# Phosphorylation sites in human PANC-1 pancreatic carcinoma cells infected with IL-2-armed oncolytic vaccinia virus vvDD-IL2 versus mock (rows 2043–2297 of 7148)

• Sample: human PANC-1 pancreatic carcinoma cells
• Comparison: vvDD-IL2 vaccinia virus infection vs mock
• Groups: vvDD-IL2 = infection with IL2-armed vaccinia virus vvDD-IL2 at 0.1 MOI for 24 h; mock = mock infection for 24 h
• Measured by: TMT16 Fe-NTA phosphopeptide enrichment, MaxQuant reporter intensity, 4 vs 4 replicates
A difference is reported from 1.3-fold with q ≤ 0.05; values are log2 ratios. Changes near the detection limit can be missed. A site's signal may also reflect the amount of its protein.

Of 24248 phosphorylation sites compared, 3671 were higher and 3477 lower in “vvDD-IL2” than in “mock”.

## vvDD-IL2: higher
Gene,Site,Accession,Description,Organism,Log2 fold change,Same direction in
STK10,S417,O94804,Serine/threonine-protein kinase 10,Homo sapiens,+1.1,4/4
MBD2,S116,Q9UBB5,Methyl-CpG-binding domain protein 2,Homo sapiens,+1.1,4/4
OPG176,S81,P26672,Protein OPG176,Vaccinia virus,+1.1,4/4
AHNAK2,S3647,Q8IVF2,Protein AHNAK2,Homo sapiens,+1.1,4/4
MAP1B,T1302,P46821,Microtubule-associated protein 1B,Homo sapiens,+1.1,4/4
JPT2,S30,Q9H910,Jupiter microtubule associated homolog 2,Homo sapiens,+1.1,4/4
PPIG,S585,Q13427,Peptidyl-prolyl cis-trans isomerase G,Homo sapiens,+1.1,4/4
UBE3A,S11,Q05086,Ubiquitin-protein ligase E3A,Homo sapiens,+1.1,4/4
GOLPH3L,S32,Q9H4A5,Golgi phosphoprotein 3-like,Homo sapiens,+1.1,4/4
TRIM3,S454,O75382,Tripartite motif-containing protein 3,Homo sapiens,+1.1,4/4
DOCK5,S1869,Q9H7D0,Dedicator of cytokinesis protein 5,Homo sapiens,+1.1,4/4
BAIAP2L1,S317,Q9UHR4,BAR/IMD domain-containing adapter protein 2-like 1,Homo sapiens,+1.1,4/4
MTDH,S529,Q86UE4,Protein LYRIC,Homo sapiens,+1.1,4/4
TAF15,S442,Q92804,TATA-binding protein-associated factor 2N,Homo sapiens,+1.1,4/4
RACK1,T316,P63244,Small ribosomal subunit protein RACK1,Homo sapiens,+1.1,4/4
FAM120C,S1014,Q9NX05,Constitutive coactivator of PPAR-gamma-like protein 2,Homo sapiens,+1.1,4/4
SRRM2,S562 and/or S564,Q9UQ35,Serine/arginine repetitive matrix protein 2,Homo sapiens,+1.1,4/4
KIDINS220,S1662,Q9ULH0,Kinase D-interacting substrate of 220 kDa,Homo sapiens,+1.1,4/4
TCF20,S1372,Q9UGU0,Transcription factor 20,Homo sapiens,+1.1,4/4
SNX1,S280,Q13596,Sorting nexin-1,Homo sapiens,+1.1,4/4
TFRC,S19,P02786,Transferrin receptor protein 1,Homo sapiens,+1.1,4/4
IP6K1,S146,Q92551,Inositol hexakisphosphate kinase 1,Homo sapiens,+1.1,4/4
ANXA4,S12,P09525,Annexin A4,Homo sapiens,+1.1,4/4
EIF4B,S495,P23588,Eukaryotic translation initiation factor 4B,Homo sapiens,+1.1,4/4
CENPV,S47,Q7Z7K6,Centromere protein V,Homo sapiens,+1.1,4/4
MGA,S2978,Q8IWI9,MAX gene-associated protein,Homo sapiens,+1.1,4/4
VIM,S8,P08670,Vimentin,Homo sapiens,+1.1,4/4
RBM7,S204,Q9Y580,RNA-binding protein 7,Homo sapiens,+1.1,4/4
OPG131,S57,P68611,DNA-directed RNA polymerase 19 kDa subunit,Vaccinia virus,+1.1,4/4
CASP8AP2,S1253,Q9UKL3,CASP8-associated protein 2,Homo sapiens,+1.1,4/4
PPL,S887,O60437,Periplakin,Homo sapiens,+1.1,4/4
SON,S1490,P18583,Protein SON,Homo sapiens,+1.1,4/4
OPG138,S49,Q80HV7,25 kDa core protein OPG138,Vaccinia virus,+1.1,4/4
PCNP,S38,Q8WW12,PEST proteolytic signal-containing nuclear protein,Homo sapiens,+1.1,4/4
FAT1,S4235,Q14517,Protocadherin Fat 1,Homo sapiens,+1.1,4/4
DHX29,S192,Q7Z478,ATP-dependent RNA helicase DHX29,Homo sapiens,+1.1,4/4
ZC3H13,S1232,Q5T200,Zinc finger CCCH domain-containing protein 13,Homo sapiens,+1.1,4/4
NUFIP2,S382,Q7Z417,FMR1-interacting protein NUFIP2,Homo sapiens,+1.1,4/4
THRAP3,S211,Q9Y2W1,Thyroid hormone receptor-associated protein 3,Homo sapiens,+1.1,4/4
SRSF10,S209,O75494,Serine/arginine-rich splicing factor 10,Homo sapiens,+1.1,4/4
HACD3,S135,Q9P035,Very-long-chain (3R)-3-hydroxyacyl-CoA dehydratase 3,Homo sapiens,+1.1,4/4
OPG077,S118,P16714,Telomere-binding protein OPG077,Vaccinia virus,+1.1,4/4
KBTB1,T548,P24768,Kelch repeat and BTB domain-containing protein A55,Vaccinia virus,+1.1,4/4
PCNX3,S505,Q9H6A9,Pecanex-like protein 3,Homo sapiens,+1.1,4/4
CBARP,S378,Q8N350,Voltage-dependent calcium channel beta subunit-associated regulatory protein,Homo sapiens,+1.1,4/4
FMNL2,S188,Q96PY5,Formin-like protein 2,Homo sapiens,+1.1,4/4
LEMD3,S195,Q9Y2U8,Inner nuclear membrane protein Man1,Homo sapiens,+1.1,4/4
UBE2J1,S184,Q9Y385,Ubiquitin-conjugating enzyme E2 J1,Homo sapiens,+1.1,4/4
FKBP5,S445,Q13451,Peptidyl-prolyl cis-trans isomerase FKBP5,Homo sapiens,+1.1,4/4
PHRF1,S545,Q9P1Y6,PHD and RING finger domain-containing protein 1,Homo sapiens,+1.1,4/4
TOP2A,S1392,P11388,DNA topoisomerase 2-alpha,Homo sapiens,+1.1,4/4
GOLGA3,S878,Q08378,Golgin subfamily A member 3,Homo sapiens,+1.1,4/4
PI4K2A,S462,Q9BTU6,Phosphatidylinositol 4-kinase type 2-alpha,Homo sapiens,+1.1,4/4
ATP7A,S353,Q04656,Copper-transporting ATPase 1,Homo sapiens,+1.1,4/4
HMOX2,S2,P30519,Heme oxygenase 2,Homo sapiens,+1.1,4/4
MLF2,S216,Q15773,Myeloid leukemia factor 2,Homo sapiens,+1.1,4/4
KMT2D,S1834,O14686,Histone-lysine N-methyltransferase 2D,Homo sapiens,+1.1,4/4
UNC5C,S516 and/or S521,O95185,Netrin receptor UNC5C,Homo sapiens,+1.1,4/4
OS9,S300,Q13438,Protein OS-9,Homo sapiens,+1.1,4/4
RPS10,S146,P46783,Small ribosomal subunit protein eS10,Homo sapiens,+1.1,4/4
PHC3,S886,Q8NDX5,Polyhomeotic-like protein 3,Homo sapiens,+1.1,4/4
SETD5,S591,Q9C0A6,SET domain-containing protein 5,Homo sapiens,+1.1,4/4
HNRNPL,S185,P14866,Heterogeneous nuclear ribonucleoprotein L,Homo sapiens,+1.1,4/4
PLEKHF2,S226,Q9H8W4,Pleckstrin homology domain-containing family F member 2,Homo sapiens,+1.1,4/4
SAFB,S604,Q15424,Scaffold attachment factor B1,Homo sapiens,+1.1,4/4
MATR3,T155,P43243,Matrin-3,Homo sapiens,+1.1,4/4
SLTM,T881,Q9NWH9,SAFB-like transcription modulator,Homo sapiens,+1.1,4/4
TRIO,S1845,O75962,Triple functional domain protein,Homo sapiens,+1.1,4/4
RPS6KA1,S45,Q15418,Ribosomal protein S6 kinase,Homo sapiens,+1.1,4/4
DDX17,S601,Q92841,Probable ATP-dependent RNA helicase DDX17,Homo sapiens,+1.1,4/4
MTDH,S546,Q86UE4,Protein LYRIC,Homo sapiens,+1.1,4/4
SRPRB,T214,Q9Y5M8,Signal recognition particle receptor subunit beta,Homo sapiens,+1.1,4/4
STIM1,S621,Q13586,Stromal interaction molecule 1,Homo sapiens,+1.1,4/4
BOD1L1,S458,Q8NFC6,Biorientation of chromosomes in cell division protein 1-like 1,Homo sapiens,+1.1,4/4
COPS3,S415,Q9UNS2,COP9 signalosome complex subunit 3,Homo sapiens,+1.1,4/4
RPS2,T276,P15880,Small ribosomal subunit protein uS5,Homo sapiens,+1.1,4/4
SLC20A2,S268,Q08357,Sodium-dependent phosphate transporter 2,Homo sapiens,+1.1,4/4
HIRA,S567,P54198,Protein HIRA,Homo sapiens,+1.1,4/4
MTDH,S496,Q86UE4,Protein LYRIC,Homo sapiens,+1.1,4/4
DSG2,S893,Q14126,Desmoglein-2,Homo sapiens,+1.0,4/4
RPS28,T3,P62857,Small ribosomal subunit protein eS28,Homo sapiens,+1.0,4/4
HNRNPM,S575,P52272,Heterogeneous nuclear ribonucleoprotein M,Homo sapiens,+1.0,4/4
KLC4,S565,Q9NSK0,Kinesin light chain 4,Homo sapiens,+1.0,4/4
PFDN2,S11,Q9UHV9,Prefoldin subunit 2,Homo sapiens,+1.0,4/4
SYNM,S414,O15061,Synemin,Homo sapiens,+1.0,4/4
VIM,S420,P08670,Vimentin,Homo sapiens,+1.0,4/4
INO80B,S138,Q9C086,INO80 complex subunit B,Homo sapiens,+1.0,4/4
OPG140,S85,Q76ZQ3,Virion membrane protein OPG140,Vaccinia virus,+1.0,4/4
RIF1,S1151,Q5UIP0,Telomere-associated protein RIF1,Homo sapiens,+1.0,4/4
DPF2,S113,Q92785,Zinc finger protein ubi-d4,Homo sapiens,+1.0,4/4
PDAP1,S170,Q13442,28 kDa heat- and acid-stable phosphoprotein,Homo sapiens,+1.0,4/4
OSBPL10,S16,Q9BXB5,Oxysterol-binding protein-related protein 10,Homo sapiens,+1.0,4/4
TAF3,S427,Q5VWG9,Transcription initiation factor TFIID subunit 3,Homo sapiens,+1.0,4/4
DPF2,S118,Q92785,Zinc finger protein ubi-d4,Homo sapiens,+1.0,4/4
ARHGEF2,S643,Q92974,Rho guanine nucleotide exchange factor 2,Homo sapiens,+1.0,4/4
IK,S417,Q13123,Protein Red,Homo sapiens,+1.0,4/4
NASP,S269,P49321,Nuclear autoantigenic sperm protein,Homo sapiens,+1.0,4/4
HMGA2,T13,P52926,High mobility group protein HMGI-C,Homo sapiens,+1.0,4/4
ANKRD11,S2374,Q6UB99,Ankyrin repeat domain-containing protein 11,Homo sapiens,+1.0,4/4
CNNM1,T924 and/or S926,Q9NRU3,Metal transporter CNNM1,Homo sapiens,+1.0,4/4
ESCO2,S312,Q56NI9,N-acetyltransferase ESCO2,Homo sapiens,+1.0,4/4
MACF1,S578,A0A0A6YYJ5,Uncharacterized protein KIAA0754,Homo sapiens,+1.0,4/4
RPL37,S97,P61927,Large ribosomal subunit protein eL37,Homo sapiens,+1.0,4/4
LMNA,S612,P02545,Prelamin-A/C,Homo sapiens,+1.0,4/4
OR2T3,S308 and/or S312,Q8NH03,Olfactory receptor 2T3,Homo sapiens,+1.0,4/4
PKP4,T1013,Q99569,Plakophilin-4,Homo sapiens,+1.0,4/4
LUC7L3,S407,O95232,Luc7-like protein 3,Homo sapiens,+1.0,4/4
CDKN2AIP,S131,Q9NXV6,CDKN2A-interacting protein,Homo sapiens,+1.0,4/4
OPG138,Y13,Q80HV7,25 kDa core protein OPG138,Vaccinia virus,+1.0,4/4
TOP2A,S1449,P11388,DNA topoisomerase 2-alpha,Homo sapiens,+1.0,4/4
FGD1,S135,P98174,"FYVE, RhoGEF and PH domain-containing protein 1",Homo sapiens,+1.0,4/4
KRT19,S46,P08727,"Keratin, type I cytoskeletal 19",Homo sapiens,+1.0,4/4
HNRNPM,S637,P52272,Heterogeneous nuclear ribonucleoprotein M,Homo sapiens,+1.0,4/4
ADRM1,S405,Q16186,Proteasomal ubiquitin receptor ADRM1,Homo sapiens,+1.0,4/4
NHSL3,S447,Q9P206,NHS-like protein 3,Homo sapiens,+1.0,4/4
MST1R,S1394,Q04912,Macrophage-stimulating protein receptor,Homo sapiens,+1.0,4/4
PARD3,S809,Q8TEW0,Partitioning defective 3 homolog,Homo sapiens,+1.0,4/4
EFTUD2,S948,Q15029,116 kDa U5 small nuclear ribonucleoprotein component,Homo sapiens,+1.0,4/4
NAB2,S515,Q15742,NGFI-A-binding protein 2,Homo sapiens,+1.0,4/4
VIM,S438,P08670,Vimentin,Homo sapiens,+1.0,4/4
OPG144,T26,P68593,Virion membrane protein OPG144 precursor,Vaccinia virus,+1.0,4/4
ASPH,S10,Q12797,Aspartyl/asparaginyl beta-hydroxylase,Homo sapiens,+1.0,4/4
SND1,S11,Q7KZF4,Staphylococcal nuclease domain-containing protein 1,Homo sapiens,+1.0,4/4
XPC,S346,Q01831,DNA repair protein complementing XP-C cells,Homo sapiens,+1.0,4/4
MDC1,S1095,Q14676,Mediator of DNA damage checkpoint protein 1,Homo sapiens,+1.0,4/4
BRD2,S320,P25440,Bromodomain-containing protein 2,Homo sapiens,+1.0,4/4
POLR1F,S316,Q3B726,DNA-directed RNA polymerase I subunit RPA43,Homo sapiens,+1.0,4/4
SGPP1,S36,Q9BX95,Sphingosine-1-phosphate phosphatase 1,Homo sapiens,+1.0,4/4

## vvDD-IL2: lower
Gene,Site,Accession,Description,Log2 fold change,Same direction in
LEMD3,S27,Q9Y2U8,Inner nuclear membrane protein Man1,-0.8,4/4
MARK3,S419,P27448,MAP/microtubule affinity-regulating kinase 3,-0.8,4/4
NSD2,T544,O96028,Histone-lysine N-methyltransferase NSD2,-0.8,4/4
ZNF609,S491,O15014,Zinc finger protein 609,-0.8,4/4
NFATC2IP,S198,Q8NCF5,NFATC2-interacting protein,-0.8,4/4
ORC1,S199,Q13415,Origin recognition complex subunit 1,-0.8,4/4
SLBP,S23,Q14493,Histone RNA hairpin-binding protein,-0.8,4/4
PAF1,S402,Q8N7H5,RNA polymerase II-associated factor 1 homolog,-0.8,4/4
CARMIL1,T1228,Q5VZK9,F-actin-uncapping protein LRRC16A,-0.8,4/4
EIF4G1,S1077,Q04637,Eukaryotic translation initiation factor 4 gamma 1,-0.8,4/4
ZNF638,S128,Q14966,Zinc finger protein 638,-0.8,4/4
CDC6,S54,Q99741,Cell division control protein 6 homolog,-0.8,4/4
TUT4,S104,Q5TAX3,Terminal uridylyltransferase 4,-0.8,4/4
LEMD2,S82,Q8NC56,LEM domain-containing protein 2,-0.8,4/4
FLNA,S2510,P21333,Filamin-A,-0.8,4/4
KAT6A,S420,Q92794,Histone acetyltransferase KAT6A,-0.8,4/4
LARP1,S567,Q6PKG0,La-related protein 1,-0.8,4/4
FAM83D,S462,Q9H4H8,Protein FAM83D,-0.8,4/4
EIF4G3,S240,O43432,Eukaryotic translation initiation factor 4 gamma 3,-0.8,4/4
BAIAP2L1,S331,Q9UHR4,BAR/IMD domain-containing adapter protein 2-like 1,-0.8,4/4
MKI67,T1298,P46013,Proliferation marker protein Ki-67,-0.8,4/4
ORC1,T203,Q13415,Origin recognition complex subunit 1,-0.8,4/4
KIF14,S1200,Q15058,Kinesin-like protein KIF14,-0.8,4/4
CDC5L,T438,Q99459,Cell division cycle 5-like protein,-0.8,4/4
ZNF217,S593,O75362,Zinc finger protein 217,-0.8,4/4
ZNF800,T443,Q2TB10,Zinc finger protein 800,-0.8,4/4
ATAD2,T1152,Q6PL18,ATPase family AAA domain-containing protein 2,-0.8,4/4
MKI67,S374,P46013,Proliferation marker protein Ki-67,-0.8,4/4
TMEM245,T36,Q9H330,Transmembrane protein 245,-0.8,4/4
INCENP,S119,Q9NQS7,Inner centromere protein,-0.8,4/4
CLASP2,S461,O75122,CLIP-associating protein 2,-0.8,4/4
CHP1,T7,Q99653,Calcineurin B homologous protein 1,-0.8,4/4
DTL,S676,Q9NZJ0,Denticleless protein homolog,-0.8,4/4
RNF4,S94 and/or S95,P78317,E3 ubiquitin-protein ligase RNF4,-0.8,4/4
ASAP1,T758,Q9ULH1,"Arf-GAP with SH3 domain, ANK repeat and PH domain-containing protein 1",-0.8,4/4
ANLN,T320,Q9NQW6,Anillin,-0.8,4/4
SFMBT1,S775,Q9UHJ3,Scm-like with four MBT domains protein 1,-0.8,4/4
FRMD6,S522,Q96NE9,FERM domain-containing protein 6,-0.8,4/4
TNS3,S969,Q68CZ2,Tensin-3,-0.8,4/4
H1-4,S187,P10412,Histone H1.4,-0.8,4/4
BCOR,S1290,Q6W2J9,BCL-6 corepressor,-0.8,4/4
IRF2BPL,S622,Q9H1B7,Probable E3 ubiquitin-protein ligase IRF2BPL,-0.8,4/4
PEBP1,T44,P30086,Phosphatidylethanolamine-binding protein 1,-0.8,4/4
ATXN2L,S306,Q8WWM7,Ataxin-2-like protein,-0.8,4/4
TRIP12,S267,Q14669,E3 ubiquitin-protein ligase TRIP12,-0.8,4/4
MKI67,T1991,P46013,Proliferation marker protein Ki-67,-0.8,4/4
IGF2R,S2479,P11717,Cation-independent mannose-6-phosphate receptor,-0.8,4/4
TOPORS,S718,Q9NS56,E3 ubiquitin-protein ligase Topors,-0.8,4/4
UBTF,S389,P17480,Nucleolar transcription factor 1,-0.8,4/4
MKI67,T1691,P46013,Proliferation marker protein Ki-67,-0.8,4/4
CKAP2,S364,Q8WWK9,Cytoskeleton-associated protein 2,-0.8,4/4
RSL1D1,S427,O76021,Ribosomal L1 domain-containing protein 1,-0.8,4/4
TRIOBP,S1983,Q9H2D6,TRIO and F-actin-binding protein,-0.8,4/4
LEMD2,S166,Q8NC56,LEM domain-containing protein 2,-0.8,4/4
DDX27,S48,Q96GQ7,Probable ATP-dependent RNA helicase DDX27,-0.8,4/4
HMGN2,S29,P05204,Non-histone chromosomal protein HMG-17,-0.8,4/4
PMS2,S403,P54278,Mismatch repair endonuclease PMS2,-0.8,4/4
KLC1,S460,Q07866,Kinesin light chain 1,-0.8,4/4
MYO9A,S1416,B2RTY4,Unconventional myosin-IXa,-0.8,4/4
CLEC16A,S863,Q2KHT3,Protein CLEC16A,-0.8,4/4
STK24,T190,Q9Y6E0,Serine/threonine-protein kinase 24,-0.8,4/4
GBF1,S1319,Q92538,Golgi-specific brefeldin A-resistance guanine nucleotide exchange factor 1,-0.8,4/4
DDX54,S95,Q8TDD1,ATP-dependent RNA helicase DDX54,-0.8,4/4
RNF214,S154,Q8ND24,RING finger protein 214,-0.8,4/4
PTOV1,S36,Q86YD1,Prostate tumor-overexpressed gene 1 protein,-0.8,4/4
MAPKBP1,S761,O60336,Mitogen-activated protein kinase-binding protein 1,-0.8,4/4
SCD,T199,O00767,Stearoyl-CoA desaturase,-0.8,4/4
SEC22B,S137,O75396,Vesicle-trafficking protein SEC22b,-0.8,4/4
PPP1R13B,S566,Q96KQ4,Apoptosis-stimulating of p53 protein 1,-0.8,4/4
RSL1D1,T423,O76021,Ribosomal L1 domain-containing protein 1,-0.8,4/4
NES,S311,P48681,Nestin,-0.8,4/4
DENND4C,S1325,Q5VZ89,DENN domain-containing protein 4C,-0.8,4/4
INCENP,T424,Q9NQS7,Inner centromere protein,-0.8,4/4
KNOP1,S387,Q1ED39,Lysine-rich nucleolar protein 1,-0.8,4/4
ZNF800,S336,Q2TB10,Zinc finger protein 800,-0.8,4/4
MYBBP1A,S1303,Q9BQG0,Myb-binding protein 1A,-0.8,4/4
NUMA1,S1800,Q14980,Nuclear mitotic apparatus protein 1,-0.8,4/4
UTP14A,S569,Q9BVJ6,U3 small nucleolar RNA-associated protein 14 homolog A,-0.8,4/4
TNS2,S931,Q63HR2,Tensin-2,-0.8,4/4
NES,S325,P48681,Nestin,-0.8,4/4
NSD1,S822,Q96L73,"Histone-lysine N-methyltransferase, H3 lysine-36 specific",-0.8,4/4
MKI67,T1355,P46013,Proliferation marker protein Ki-67,-0.8,4/4
ARID1A,S1600,O14497,AT-rich interactive domain-containing protein 1A,-0.8,4/4
CENPC,S62,Q03188,Centromere protein C,-0.8,4/4
CFL1,T25,P23528,Cofilin-1,-0.8,4/4
IL6ST,S710,P40189,Interleukin-6 receptor subunit beta,-0.8,4/4
MACF1,T2155,H3BPE1,"Microtubule-actin cross-linking factor 1, isoforms 1/2/3/5",-0.8,4/4
BCAR1,S639,P56945,Breast cancer anti-estrogen resistance protein 1,-0.8,4/4
IFIT3,S203,O14879,Interferon-induced protein with tetratricopeptide repeats 3,-0.8,4/4
CTR9,S1097,Q6PD62,RNA polymerase-associated protein CTR9 homolog,-0.8,4/4
ARC,S132,Q7LC44,Activity-regulated cytoskeleton-associated protein,-0.8,4/4
NOLC1,T607,Q14978,Nucleolar and coiled-body phosphoprotein 1,-0.8,4/4
DYNC1LI2,S391,O43237,Cytoplasmic dynein 1 light intermediate chain 2,-0.8,4/4
NUP98,T546,P52948,Nuclear pore complex protein Nup98-Nup96,-0.8,4/4
CLASP1,S727 and/or S731,Q7Z460,CLIP-associating protein 1,-0.8,4/4
CCDC92,S278,Q53HC0,Coiled-coil domain-containing protein 92,-0.8,4/4
USPL1,S1055,Q5W0Q7,SUMO-specific isopeptidase USPL1,-0.8,4/4
OSBP,S240,P22059,Oxysterol-binding protein 1,-0.8,4/4
CDC20,T106,Q12834,Cell division cycle protein 20 homolog,-0.8,4/4
FBXW11,S65,Q9UKB1,F-box/WD repeat-containing protein 11,-0.8,4/4
TNRC18,S1857,O15417,Trinucleotide repeat-containing gene 18 protein,-0.8,4/4
PCLAF,S72,Q15004,PCNA-associated factor,-0.8,4/4
DDX5,S498,P17844,Probable ATP-dependent RNA helicase DDX5,-0.8,4/4
PATL1,S291,Q86TB9,Protein PAT1 homolog 1,-0.8,4/4
CHD2,S1801 and/or S1807,O14647,Chromodomain-helicase-DNA-binding protein 2,-0.8,4/4
AKT1S1,T246,Q96B36,Proline-rich AKT1 substrate 1,-0.8,4/4
FBRSL1,S844,Q9HCM7,Fibrosin-1-like protein,-0.8,4/4
MKI67,S1291,P46013,Proliferation marker protein Ki-67,-0.8,4/4
SLC16A2,S8,P36021,Monocarboxylate transporter 8,-0.8,4/4
FRMD6,S525,Q96NE9,FERM domain-containing protein 6,-0.8,4/4
REV3L,T1041,O60673,DNA polymerase zeta catalytic subunit,-0.8,4/4
BCOR,S1410,Q6W2J9,BCL-6 corepressor,-0.8,4/4
GAS2L3,S431,Q86XJ1,GAS2-like protein 3,-0.8,4/4
C19orf53,T97,Q9UNZ5,Leydig cell tumor 10 kDa protein homolog,-0.8,4/4
KLF10,S249,Q13118,Krueppel-like factor 10,-0.8,4/4
LEMD3,T209,Q9Y2U8,Inner nuclear membrane protein Man1,-0.8,4/4
CKAP4,S17,Q07065,Cytoskeleton-associated protein 4,-0.8,4/4
MAP1S,S472,Q66K74,Microtubule-associated protein 1S,-0.8,4/4
PDE3B,S318,Q13370,"cGMP-inhibited 3',5'-cyclic phosphodiesterase 3B",-0.8,4/4
LRRC47,S520,Q8N1G4,Leucine-rich repeat-containing protein 47,-0.7,4/4
GYS1,S698,P13807,"Glycogen [starch] synthase, muscle",-0.7,4/4
WASHC2A,S520,Q641Q2,WASH complex subunit 2A,-0.7,4/4
SF3B1,T426,O75533,Splicing factor 3B subunit 1,-0.7,4/4
CUL4A,S10,Q13619,Cullin-4A,-0.7,4/4
MKI67,T1923,P46013,Proliferation marker protein Ki-67,-0.7,4/4
MRPS18B,S49,Q9Y676,Small ribosomal subunit protein mS40,-0.7,4/4
SMARCC2,T308,Q8TAQ2,SWI/SNF complex subunit SMARCC2,-0.7,4/4